**Os09g0461800, Os09g0461800 protein in Oryza sativa**

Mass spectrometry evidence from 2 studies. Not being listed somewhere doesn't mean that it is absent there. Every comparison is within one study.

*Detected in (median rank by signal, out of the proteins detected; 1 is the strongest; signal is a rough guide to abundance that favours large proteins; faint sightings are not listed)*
leaf: #1900 of 7700 (2 studies)
seed: #3500 of 6000 (1 study)

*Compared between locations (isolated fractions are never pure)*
seed vs leaf, in Oryza sativa: 2.5-fold lower (n=3)